**Mus musculus Gata1 – Erythroid transcription factor**

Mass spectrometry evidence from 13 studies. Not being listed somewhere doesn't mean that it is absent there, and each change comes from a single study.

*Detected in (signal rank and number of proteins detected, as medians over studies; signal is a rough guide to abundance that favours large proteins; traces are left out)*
- preCFU-E bone marrow progenitors — #900 of 4400 (1 study)
- preMegE bone marrow progenitors — #900 of 4200 (1 study)
- spleen — #2300 of 8100 (3 studies, 1700 to 5600)
- mast cells — #2600 of 6600 (1 study)
- Ba/F3 cells — #2700 of 5700 (1 study)
- femur — #2900 of 6200 (1 study)
- pelvis — #3100 of 6100 (1 study)
- lineage-negative bone marrow cells — #2800 of 4000 (1 study)
- forearm bone — #3600 of 6400 (1 study)
- blood progenitor cells — #4400 of 8300 (1 study)
- testis — #6000 of 9600 (2 studies, 5900 to 6000)

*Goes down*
- FACS-sorted blood progenitor cells from mice | GATA-2 -77 enhancer mutant vs wild type | 51x (n=3)
- tibial bone marrow of adult male C57BL/6JCrl mice | adenine-induced chronic kidney disease vs control diet, both vehicle-treated | 1.6x (n=5)
- spleen of C57BL/6J mice | 4 weeks vs 1 week of age | 2.9x (n=10)
- spleen of C57BL/6J mice | 8 weeks vs 4 weeks of age | 3.5x (n=10)

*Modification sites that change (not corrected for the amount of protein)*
- S128 phosphorylation (P17679): mouse Ba/F3 pro-B cells expressing JAK2 | EPO vs untreated, wild-type JAK2 | 3.3x lower (n=4)
- S128 phosphorylation (P17679): mouse Ba/F3 pro-B cells expressing JAK2 | ruxolitinib and EPO vs EPO alone, wild-type JAK2 | 5.2x higher (n=4)
- S128 phosphorylation (P17679): mouse Ba/F3 cells expressing FLT3-ITD with the insertion in the juxtamembrane domain | quizartinib (24 h) vs untreated | 4.4x higher (n=4)
- S128 phosphorylation (P17679): mouse Ba/F3 cells expressing FLT3-ITD with the insertion in the tyrosine kinase domain | quizartinib (24 h) vs untreated | 3.6x higher (n=4)